## Mus musculus Sfr1 – Swi5-dependent recombination DNA repair protein 1 homolog

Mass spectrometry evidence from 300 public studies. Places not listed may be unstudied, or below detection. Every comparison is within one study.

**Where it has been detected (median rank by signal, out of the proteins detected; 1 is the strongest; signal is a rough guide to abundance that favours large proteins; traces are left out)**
- neural stem cells: #590 of 6000 (2 studies, 420 to 770)
- embryo head: #980 of 7400 (1 study)
- E0771 cells: #1000 of 6000 (1 study)
- posterior presomitic mesoderm: #1200 of 7400 (1 study)
- lung adenocarcinoma cells: #1200 of 5500 (1 study)
- lung tumor-derived cells: #670 of 1800 (1 study)
- somites: #1400 of 7500 (1 study)
- anterior presomitic mesoderm: #1400 of 7500 (1 study)
- head: #1300 of 5800 (1 study)
- NIH-3T3 cells: #1200 of 4900 (7 studies, 330 to 1700)
- spermatogonia: #1400 of 5900 (2 studies, 1000 to 1800)
- oocytes: #850 of 2000 (7 studies, 340 to 2900)
- blood progenitor cells: #1800 of 8300 (1 study)
- neural progenitor cells: #1400 of 4600 (2 studies, 1300 to 1400)
- pancreatic cancer organoids: #1400 of 5100 (1 study)
- dentate gyrus granule cell layer: #1300 of 3700 (1 study)
- embryonic stem cells: #1500 of 5000 (25 studies, middle half 1200 to 2000)
- neocortex: #1500 of 5100 (1 study)
- ML-1 cells: #1700 of 7000 (1 study)
- CLU177 cells: #1400 of 4100 (1 study)
- small cell lung cancer cells: #1600 of 5700 (1 study)
- bone marrow monocytes: #1400 of 4100 (1 study)
- MPC3 cells: #1100 of 2500 (1 study)
- neuroblastoma tumor: #2000 of 8200 (2 studies, 1700 to 2400)
- B16-F10 cells: #1900 of 7400 (1 study)
- muscle stem cells: #1800 of 5900 (2 studies, 1400 to 2100)
- mammary tumor cells: #1200 of 2700 (1 study)
- morula: #1300 of 3300 (1 study)
- KPK cells: #1400 of 3700 (1 study)
- 1-cell embryo: #1100 of 2000 (2 studies, 1000 to 1100)
- kidney medullary cells: #1600 of 4200 (1 study)
- MII oocytes: #1700 of 5200 (3 studies, 1000 to 2300)
- renal proximal tubule cells: #1100 of 2000 (1 study)
- retinal progenitor cells: #1700 of 4700 (1 study)
- metaphase II oocytes: #1000 of 1600 (1 study)
- hippocampal CA pyramidal cell layer: #1600 of 3800 (1 study)
- cardiac endothelial cells: #1200 of 2100 (1 study)
- Ba/F3 cells: #1900 of 5700 (1 study)
- pancreatic cancer cells: #2200 of 7100 (1 study)
- spermatocytes: #2200 of 7000 (1 study)
- C2C12 myoblasts: #1100 of 1700 (1 study)
- round spermatids: #2100 of 6100 (2 studies, 680 to 3500)
- tenocytes: #2100 of 6200 (1 study)
- cortical neurons (Mus musculus with West Nile virus): #1900 of 4800 (1 study)
- MutuDC cells: #2200 of 6400 (1 study)
- AML12 cells: #2100 of 5800 (2 studies, 1700 to 2400)
- Hoxb8 progenitor cells: #1900 of 4800 (1 study)
- germinal vesicle oocytes: #1700 of 3800 (2 studies, 1100 to 2400)
- lens: #1600 of 3100 (2 studies, 1500 to 1600)
- gastruloids: #2100 of 5000 (1 study)
- primary myoblasts: #2300 of 6000 (1 study)
- skin fibroblasts: #2100 of 5400 (1 study)
- CGR8 cells: #2300 of 6000 (1 study)
- immortalized bone marrow-derived macrophages: #1700 of 3500 (3 studies, 1700 to 3600)
- cortical neurons: #2300 of 6200 (4 studies, 1700 to 4600)
- embryonic fibroblasts: #2400 of 6400 (17 studies, middle half 1900 to 2700)
- pancreatic epithelial cells: #2200 of 5400 (1 study)
- testis: #2800 of 8500 (4 studies, 1300 to 5800)
- C2C12 cells: #2400 of 6100 (2 studies, 2000 to 2700)
- peritoneal exudate cells: #2100 of 4700 (1 study)
- MH22a cells: #2400 of 6300 (1 study)
- embryo: #2200 of 5400 (2 studies, 1800 to 2700)
- embryonic cerebral cortex: #2400 of 6200 (2 studies, 1800 to 3100)
- preCFU-E bone marrow progenitors: #2100 of 4400 (1 study)
- oocytes and preimplantation embryos: #1600 of 2600 (1 study)
- spinal cord neural stem cells: #2300 of 5400 (1 study)
- T cells: #2600 of 6800 (2 studies, 2500 to 2600)
- late 1-cell embryo: #2300 of 5200 (2 studies, 2000 to 2500)
- bEnd.3 cells: #2300 of 5600 (1 study)
- Hepa 1-6 cells: #2500 of 6100 (2 studies, 2300 to 2700)
- full-grown oocytes: #1900 of 3200 (2 studies, 920 to 2800)
- preMegE bone marrow progenitors: #2100 of 4200 (1 study)
- microglia: #2700 of 6700 (6 studies, 2200 to 4000)
- natural killer cells: #2300 of 4600 (1 study)
- naive CD8+ T cells: #2300 of 4700 (2 studies, 1900 to 2700)
- brain endothelial cells: #1900 of 3100 (1 study)
- hepatocytes: #2600 of 5800 (2 studies, 2200 to 3100)
- Hoxb8-FL cells: #1800 of 2600 (1 study)
- hematopoietic progenitor cells: #2800 of 6600 (1 study)
- peritoneal mast cells: #2400 of 4700 (1 study)
- muscle satellite cells: #1800 of 2700 (1 study)
- CD4+ T cells: #2900 of 7100 (7 studies, 2000 to 4400)
- lymph node T cells: #3000 of 7000 (1 study)
- heart left ventricle: #2200 of 3900 (2 studies, 1900 to 2600)
- spinal cord stem cell cultures: #2500 of 4900 (1 study)
- Pfa1 embryonic fibroblasts: #1900 of 2800 (1 study)
- BV-2 cells: #2800 of 6200 (3 studies, 2300 to 3400)
- NSC-34 cells: #2900 of 6300 (1 study)
- MEF cells: #2600 of 5100 (1 study)
- B cells: #2900 of 6500 (3 studies, 2100 to 4400)
- CD8+ T cells: #3000 of 6600 (11 studies, middle half 1900 to 3900)
- activated B cells: #3300 of 7800 (2 studies, 2400 to 4100)
- diaphragm: #2900 of 6100 (1 study)
- LLC cells: #2700 of 5500 (1 study)
- colon: #3500 of 8700 (2 studies, 2500 to 4400)
- blastocyst: #2600 of 5100 (2 studies, 1900 to 3400)
- activated CD4+ T cells: #2600 of 4600 (2 studies, 2300 to 2900)
- BMA3.1A7 cells: #2800 of 5500 (1 study)
- induced regulatory T cells: #2400 of 3800 (1 study)
- pluripotent stem cells: #3200 of 7000 (1 study)
- cortical cultures (Mus musculus with Human alphaherpesvirus 1): #2500 of 4100 (1 study)
- colon epithelial cells: #3000 of 5800 (2 studies, 1700 to 4300)
- forebrain: #3500 of 7600 (1 study)
- B16 cells: #3000 of 5600 (1 study)
- KP-1 cells: #2400 of 3600 (1 study)
- GT1-7 cells: #2400 of 3700 (1 study)
- retina: #3100 of 5800 (3 studies, 2900 to 3500)
- heart: #2800 of 4900 (2 studies, 2300 to 3300)
- lung: #3300 of 6500 (6 studies, 1300 to 6300)
- MIN6 cells: #3700 of 8300 (1 study)
- fibroblasts: #3300 of 6400 (2 studies, 2800 to 3700)
- pericytes: #2900 of 5000 (1 study)
- IMG microglial cells: #3600 of 7700 (2 studies, 3100 to 4200)
- activated splenocytes: #2900 of 5000 (1 study)
- spleen: #3800 of 8400 (4 studies, 1700 to 5400)
- Hoxb8-derived macrophages: #3000 of 5100 (2 studies, 2700 to 3300)
- cytotoxic T cells: #3400 of 6600 (5 studies, 1700 to 3600)
- cortical GFP-negative cells: #2900 of 4700 (1 study)
- bone marrow-derived macrophages: #3300 of 6100 (3 studies, 2100 to 4000)
- AML cells: #3200 of 5600 (1 study)
- J774A.1 cells: #3300 of 5900 (1 study)
- mIMCD-3 cells: #3100 of 5100 (2 studies, 2600 to 3600)
- RAW264.7 cells: #3300 of 5500 (2 studies, 2900 to 3600)
- ovary: #3900 of 7900 (1 study)
- pancreatic islets: #3700 of 7200 (4 studies, 3300 to 5700)
- iKras PDAC cells: #3200 of 5100 (1 study)
- Neuro-2a cells: #3800 of 7200 (2 studies, 3700 to 3900)
- skeletal muscle: #3900 of 7500 (2 studies, 3400 to 4400)
- epididymal white adipose tissue: #3500 of 6100 (2 studies, 2500 to 4400)
- Th2 cells: #3800 of 7200 (2 studies, 3600 to 4000)
- cardiac outflow tract: #3500 of 6200 (1 study)
- peritoneal macrophages: #3700 of 6800 (1 study)
- pancreas: #4000 of 7900 (1 study)
- cortical astrocytes: #3700 of 6500 (1 study)
- thymus: #4000 of 7900 (2 studies, 3100 to 5000)
- N9 microglia: #3600 of 6300 (1 study)
- neural retina: #3400 of 5300 (1 study)
- cerebral cortex: #3800 of 6800 (3 studies, 3500 to 4200)
- spinal cord macrophages: #4300 of 8400 (1 study)
- intestine: #3600 of 6000 (2 studies, 2800 to 4500)
- LM3 cells: #3600 of 5800 (1 study)
- thalamus: #4400 of 8800 (1 study)
- astrocytes: #3900 of 6800 (2 studies, 3200 to 4600)
- cerebellum: #3500 of 5200 (2 studies, 2500 to 4500)
- lung tumor: #3600 of 5500 (1 study)
- prefrontal cortex: #3700 of 5700 (2 studies, 3400 to 3900)
- dorsal root ganglion: #4600 of 8800 (2 studies, 4000 to 5200)
- splenic red pulp macrophages: #4000 of 6400 (1 study)
- liver: #4000 of 6600 (11 studies, middle half 3500 to 4500)
- mast cells: #4000 of 6600 (1 study)
- hippocampus: #4100 of 6800 (2 studies, 3500 to 4700)
- hypothalamus: #4200 of 7100 (2 studies, 4000 to 4500)
- brown adipose tissue: #4200 of 7000 (2 studies, 3500 to 5000)
- mini-oocytes: #4000 of 6000 (1 study)
- subcutaneous adipose tissue: #4700 of 8700 (1 study)
- cultured microglia: #4300 of 7000 (1 study)
- visceral adipose tissue: #4800 of 8700 (1 study)
- hippocampal neurons: #4600 of 8000 (1 study)
- liver sinusoidal endothelial cells: #4200 of 6500 (1 study)
- brain: #4600 of 7600 (8 studies, middle half 4400 to 4800)
- kidney: #4700 of 6800 (3 studies, 2700 to 7200)
- striatum: #5200 of 8300 (2 studies, 5200 to 5300)
- thoracic aorta: #5200 of 7900 (1 study)
- glomeruli: #5800 of 9700 (1 study)
- kidney glomerulus: #5500 of 8800 (1 study)

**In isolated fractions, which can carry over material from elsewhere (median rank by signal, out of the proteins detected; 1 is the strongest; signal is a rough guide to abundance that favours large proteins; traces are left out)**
- iKras PDAC cells, OOPS organic phase: #690 of 2600 (1 study)
- embryonic stem cells, chromatin: #880 of 3500 (3 studies, 690 to 1200)
- MH-S cells, extracellular vesicles: #1100 of 4300 (1 study)
- early differentiated embryonic stem cells, chromatin: #1100 of 4200 (1 study)
- epiblast stem cells, chromatin: #1100 of 4000 (1 study)
- C2C12 cells, cytoplasm: #1600 of 6900 (1 study)

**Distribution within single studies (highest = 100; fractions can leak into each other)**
- MII oocytes 100, late 1-cell embryo 78, blastocyst 42, late 2-cell embryo 36, down to 8-cell embryo 13
- microglia 100, BV-2 cells 38, cultured microglia 19
- fractions of neural stem cells: cytosol 100, whole 53, nucleus 6

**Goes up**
- LPS + IL-4 stimulation vs naive — primary B cells from mouse lymph nodes, activated in culture — 6.9-fold (n=3)
- activated vs naive — primary B cells from mouse lymph nodes — 4.6-fold (n=3)
- LPS and IL-4 (24 h) vs naive — CD19+ B cells sorted from lymph nodes of adult C57BL/6 mice — 2.1-fold (n=3)
- anti-CD40 (40 h) vs naive — B cells purified from lymph nodes of adult C57BL/6 mice — 1.7-fold (n=3)
- anti-CD40 + IL-4 (40 h) vs naive — B cells purified from lymph nodes of adult C57BL/6 mice — 2.3-fold (n=3)
- anti-IgM (40 h) vs naive — B cells purified from lymph nodes of adult C57BL/6 mice — 2.4-fold (n=3)
- anti-IgM + anti-CD40 (40 h) vs naive — B cells purified from lymph nodes of adult C57BL/6 mice — 2.9-fold (n=3); this study has 2 more such comparisons
- CD3/CD28 stimulation for 48 h vs not stimulated, Foxk1 knockout — CD8+ T cells from wild-type mice — 3-fold (n=4)
- epiblast-like cells (48 h differentiation) vs naive embryonic stem cells, both wild type — epiblast-like cells differentiated for 48 h from mouse J1 embryonic stem cells vs naive mouse J1 embryonic stem cells cultured in 2i/LIF — 1.9-fold (n=3)
- 48 h vs 0 h — mouse embryonic stem cell-derived gastruloids — 1.8-fold (n=3)
- cardiomyocyte Rhot1/2 knockout vs control, at 4 weeks of age — left ventricular heart tissue of mice with cardiomyocyte-selective Rhot1/2 deletion or controls — 1.4-fold (n=6)
- Kras G12D induction (doxycycline 24 h) vs uninduced — organic phase (non-RNA-bound) protein fraction (OOPS) of mouse iKras pancreatic ductal adenocarcinoma cells — 1.7-fold (n=8)
- wild-type Citrobacter rodentium infection vs uninfected — intestinal epithelial cells isolated from the colon of mice — 1.4-fold (n=2)
- 24 h activation with anti-CD3/CD28 vs resting, young mice — naive CD4+ T cells purified from spleens of mice — quantified only in young activated (n=3)
- postnatal day 15 vs day 10 — oocytes isolated from mouse ovaries — 1.9-fold (n=6)
- round spermatids vs late diplotene spermatocytes — sorted male germ cells from mouse testis — 2.2-fold (n=3)

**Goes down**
- 8-cell embryo vs 4-cell embryo — mouse oocytes and preimplantation embryos — 1.9-fold (n=3)
- MYCi361 vs untreated, both activated — primary B cells from mouse lymph nodes — 1.7-fold (n=3)
- blastocyst vs full-grown oocyte — blastocysts from C57BL/6J female x PWK/PhJ male mice, cultured in vitro from 8-cell embryos vs full-grown oocytes of C57BL/6J female mice — 2.4-fold (n=2)
- 4 weeks vs 1 week of age — brain of C57BL/6J mice — 1.7-fold (n=9)
- 24 h starvation vs untreated — cultured Kras-driven mouse cancer cells (PMXS vector control line) — 1.3-fold (n=3)
- Usp30 knockout vs wild type, IL-2 maintained — in vitro activated cytotoxic T lymphocytes from mouse, maintained in IL-2 — 1.7-fold (n=4)
- Usp30 knockout vs wild type, both restimulated with anti-CD3 for 4.5 h plus cycloheximide — in vitro activated cytotoxic T lymphocytes from mouse, maintained in IL-2 — 2-fold (n=4)
- cycloheximide vs none, during 4.5 h anti-CD3 restimulation, Usp30 knockout — in vitro activated cytotoxic T lymphocytes from mouse, maintained in IL-2 — 2-fold (n=4)
- 200 nM halofuginone (5 h) vs untreated, in eIF2α S/S cells — mouse embryonic fibroblasts with wild-type eIF2α (S/S) — 1.3-fold (n=2)
- 200 nM halofuginone (5 h) vs untreated, in eIF2α A/A cells — mouse embryonic fibroblasts with non-phosphorylatable eIF2α (S51A, A/A) — 1.3-fold (n=2)
- 1.5 mM IMT (48 h) vs untreated control — mouse embryonic fibroblasts — 1.6-fold (n=4)
- Ctu1 knockout vs control, both with 50 nM rapamycin — mouse EPP2 pancreatic cancer cells with doxycycline-induced Cas9 — 1.5-fold (n=5)
- Elp3 knockout vs control, both with 50 nM rapamycin — mouse EPP2 pancreatic cancer cells with doxycycline-induced Cas9 — 1.6-fold (n=5)
- 72 h vs 0 h — mouse embryonic stem cell-derived gastruloids — 1.7-fold (n=3)
- day 4 neutrophils vs day 0 progenitors, control cells — neutrophils differentiated from mouse Hoxb8 cells for 4 days vs mouse Hoxb8 cell-derived progenitors, before differentiation — 4.2-fold (n=3)
- differentiated enterocyte-like state (Wnt inhibition with IWP-2) vs crypt-like state (Wnt stimulation with CHIR99021) — mini-gut organoids grown from mouse Lgr5+ intestinal stem cells in Matrigel — 2.2-fold (n=3)
- differentiated (Wnt inhibition, IWP-2) vs crypt-like (Wnt stimulation, CHIR99021) — mini-gut organoids grown in Matrigel from mouse Lgr5+ intestinal stem cells — 2.2-fold (n=3)
- Foxn1 overexpression vs GFP control, both in normoxia — cultured mouse keratinocytes co-cultured with dermal fibroblasts — 1.5-fold
- Foxn1 overexpression vs GFP control, both in hypoxia — cultured mouse keratinocytes co-cultured with dermal fibroblasts — 1.8-fold
- 4 weeks vs 1 week of age — kidney of C57BL/6J mice — 2-fold (n=10)
- Slc33a1 knockout with empty vector vs Slc33a1 cDNA add-back — Slc33a1 knockout KPK mouse lung cancer cells — 1.5-fold (n=3)
- late 2-cell embryo vs late 1-cell embryo — mouse oocytes and preimplantation embryos — 2.1-fold (n=3)
- postnatal day 1 vs embryonic day 15.5, wild type — whole lenses of postnatal day 1 C57BL/6J mice vs whole lenses of embryonic day 15.5 C57BL/6J mice — 1.4-fold (n=3)
- 32 °C vs 37 °C, both in 350 mOsm/l medium — quiescent primary lung fibroblasts from mice, grown to confluence in culture — 1.6-fold (n=2)
- Ndufs4 knockout vs non-targeting control — allograft tumors of mouse melanoma cells grown in C57BL/6 mice — 1.3-fold (n=4)
- 4F mini-oocytes (day 21) vs in vivo fully grown oocytes — oocyte-like cells (mini-oocytes) induced in culture from mouse embryonic stem cells vs fully grown oocytes collected from ovaries of mice — 1.8-fold (n=3)
- bafilomycin A1 vs mock — MutuDC dendritic cell line from mouse — 1.5-fold (n=3)
- cycloheximide vs control — mouse NIH/3T3 fibroblasts — 2.9-fold (n=4)
- beta-cell Vps41 knockout vs floxed control — pancreatic islets of female mice — 1.5-fold (n=3)
- early pachytene vs zygotene spermatocytes — sorted male germ cells from mouse testis — 1.9-fold (n=3)
- early diplotene vs late pachytene spermatocytes — sorted male germ cells from mouse testis — 2.2-fold (n=3)
- hypoxia vs normoxia, wild type — murine T cells — 1.6-fold (n=4)

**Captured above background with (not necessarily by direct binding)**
- HA-IKZF1 wild-type pull-down vs control cells pull-down — anti-HA pull-downs from mouse B3 pre-B cells — 14-fold (n=3)
- EdU pulse vs DMSO control, harvested immediately — streptavidin pull-downs of EdU-labelled DNA-bound proteins from murine polyomavirus-infected C57 mouse embryonic fibroblasts — 8.2-fold (n=5)
- EdU pulse-chase (2 h) vs DMSO control with 2 h chase — streptavidin pull-downs of EdU-labelled DNA-bound proteins from murine polyomavirus-infected C57 mouse embryonic fibroblasts — 4.4-fold (n=5)
- Morc3-3xFLAG pull-down vs untagged control pull-down — anti-FLAG pull-downs from crosslinked chromatin of mouse embryonic stem cells — quantified only in Morc3-FLAG (n=3)
- wild-type Morc3-3xFLAG rescue pull-down vs untagged control pull-down — anti-FLAG pull-downs from crosslinked chromatin of mouse embryonic stem cells — quantified only in Morc3 wt rescue (n=3)
- MCM2-TurboID pull-down vs control — streptavidin pull-downs of biotinylated proteins from S-phase synchronized mouse NIH3T3 cells — 2.6-fold (n=2)

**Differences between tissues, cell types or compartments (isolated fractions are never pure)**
- dorsal spinal cord vs dorsal root ganglia — Mus musculus — 2.2-fold lower (n=6)
- nucleus vs whole cell input — mouse neural stem cells — 8.3-fold lower (n=4)
- nucleus vs cytosol — mouse neural stem cells — 16-fold lower (n=4)

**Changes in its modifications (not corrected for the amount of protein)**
- S115 phosphorylation (Q8BP27): Ybx1 shRNA knockdown vs non-targeting shRNA — mouse Ba/F3 pro-B cells expressing JAK2 V617F — 1.9-fold lower (n=4)
- S115 phosphorylation (Q8BP27): TrkC D240A;D242A knock-in vs wild type — cortex of 4-6 week-old mice — 1.4-fold lower (n=4)
- S115 phosphorylation (Q8BP27): 450 mOsm/l medium vs 350 mOsm/l control, both at 37 °C — quiescent primary lung fibroblasts from mice, grown to confluence in culture — 1.6-fold higher (n=2)
- S115 phosphorylation (Q8BP27): full-length Fgfr2 overexpression vs GFP — mouse NMuMG mammary epithelial cells stably expressing the indicated construct — 1.8-fold lower (n=4)
- S115 phosphorylation (Q8BP27): Fgfr2 lacking exon 18 overexpression vs GFP — mouse NMuMG mammary epithelial cells stably expressing the indicated construct — 1.7-fold lower (n=4)
- S118 phosphorylation (Q8BP27): 4OHT induction of cRAF-ErT2 (2 h) vs non-induced, both with DMSO — Erk1-knockout, Erk2-null mouse embryonic stem cells expressing analogue-sensitive Erk2 Q103A and inducible cRAF-ErT2 — 1.4-fold lower (n=3)
- S121 phosphorylation (Q8BP27): 4OHT induction of cRAF-ErT2 (2 h) vs non-induced, both with DMSO — Erk1-knockout, Erk2-null mouse embryonic stem cells expressing analogue-sensitive Erk2 Q103A and inducible cRAF-ErT2 — 1.6-fold lower (n=3)
- S139 phosphorylation (Q8BP27): acetylcholine (30 min) vs untreated — isolated pancreatic islets of mice — 2.6-fold higher (n=3)
- S140 phosphorylation (Q8BP27): Dp1Tyb (three Dyrk1a copies) vs Dp1Tyb with Dyrk1a reduced to two copies — embryonic hearts of E13.5 mice — 1.4-fold lower (n=5)
- S141 phosphorylation (Q8BP27): insulin (100 nM, 10 min) vs no insulin, in control cells — mouse 3T3-L1 adipocytes differentiated in culture — 29-fold higher (n=6)
- S141 phosphorylation (Q8BP27): insulin (100 nM, 10 min) vs no insulin, in MPQ-treated cells — mouse 3T3-L1 adipocytes differentiated in culture — quantified only in MPQ insulin (n=4)
- S141 phosphorylation (Q8BP27): insulin (100 nM, 10 min) vs no insulin, in antimycin A-treated cells — mouse 3T3-L1 adipocytes differentiated in culture — 7-fold higher (n=4)
- S141 phosphorylation (Q8BP27): chronic insulin vs untreated, both insulin-stimulated — mouse 3T3-L1 adipocytes differentiated in culture — 4.9-fold lower (n=4)
- S141 phosphorylation (Q8BP27): ruxolitinib and EPO vs EPO alone, wild-type JAK2 — mouse Ba/F3 pro-B cells expressing JAK2 — 16-fold lower (n=4)
- S143 phosphorylation (Q8BP27): EPO vs untreated, wild-type JAK2 — mouse Ba/F3 pro-B cells expressing JAK2 — 2-fold higher (n=4)
- S163 phosphorylation (Q8BP27): chronic insulin vs untreated, both insulin-stimulated — mouse 3T3-L1 adipocytes differentiated in culture — 2.1-fold higher (n=4)
- S163 phosphorylation (Q8BP27): 1-NM-PP1 vs DMSO pretreatment, both with 4OHT induction — Erk1-knockout, Erk2-null mouse embryonic stem cells expressing analogue-sensitive Erk2 Q103A and inducible cRAF-ErT2 — 1.8-fold higher (n=3)
- S163 phosphorylation (Q8BP27): 450 mOsm/l medium vs 350 mOsm/l control, both at 37 °C — quiescent primary lung fibroblasts from mice, grown to confluence in culture — 1.5-fold higher (n=2)
- S67 phosphorylation (Q8BP27): chronic insulin vs untreated, both insulin-stimulated — mouse 3T3-L1 adipocytes differentiated in culture — 2-fold higher (n=4)
- S71 phosphorylation (Q8BP27): chronic insulin vs untreated, both insulin-stimulated — mouse 3T3-L1 adipocytes differentiated in culture — 2-fold higher (n=4)
- S71 phosphorylation (Q8BP27): 32 °C vs 37 °C, both in 350 mOsm/l medium — quiescent primary lung fibroblasts from mice, grown to confluence in culture — 1.4-fold lower (n=2)